Neurospora crassa gal-7 – Galactose-1-phosphate uridylyltransferase

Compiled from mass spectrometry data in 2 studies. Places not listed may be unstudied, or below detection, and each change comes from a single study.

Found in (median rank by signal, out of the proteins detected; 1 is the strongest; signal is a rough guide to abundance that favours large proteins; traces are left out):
  cultured cells [#1600 of 3600 (1 study)]
  mycelium [#2000 of 3600 (1 study)]
  conidia [#2200 of 3600 (1 study)]